Title: Ripk2 Receptor-interacting serine/threonine-protein kinase 2, Rattus norvegicus [G3V783]

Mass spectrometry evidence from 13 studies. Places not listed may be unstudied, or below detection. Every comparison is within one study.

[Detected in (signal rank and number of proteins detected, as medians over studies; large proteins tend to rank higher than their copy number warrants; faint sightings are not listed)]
- NR8383 cells: no. 900 of 6000 (1 study)
- cardiomyocytes: no. 2600 of 4800 (2 studies, 2600 to 2700)
- PC12 cells: no. 2400 of 3900 (1 study)
- left atrium: no. 3700 of 5600 (1 study)
- heart: no. 4600 of 6700 (1 study)
- neurointermediate lobe of pituitary: no. 4800 of 7400 (2 studies, 4500 to 5100)
- INS-1E cells: no. 7000 of 10000 (1 study)

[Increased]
- Tbx18 transduction vs GFP transduction, in neonatal rat ventricular myocytes in culture: 1.4x (n=5)
- iE-DAP with CDX vs iE-DAP alone, in rat alveolar macrophage NR8383 cells: 2.4x (n=4)

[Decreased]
- angiotumoroid (tumor cells plus microvascular fragments) vs tumor cell spheroid, in angiotumoroids of primary rat breast tumor cells co-cultured with adipose-derived microvascular fragments in low-attachment culture vs spheroids of primary rat breast tumor cells grown in low-attachment culture: 1.7x (n=4)
- iE-DAP (24 h) vs untreated, in rat alveolar macrophage NR8383 cells: 3.3x (n=4)
- BPH model (castration plus testosterone propionate) vs sham operation, in ventral prostate of adult male Sprague-Dawley rats: quantified only in sham control (n=3)

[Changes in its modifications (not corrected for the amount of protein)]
- S364 phosphorylation (G3V783): hyperosmotic stress vs untreated, in differentiated rat L6 myotubes: 1.9x higher (n=3)
- S530 phosphorylation (G3V783): DNP vs untreated, in differentiated rat L6 myotubes: 7.4x higher (n=4)
- S530 phosphorylation (G3V783): aripiprazole vs untreated, in differentiated rat L6 myotubes: quantified only in aripiprazole (n=4)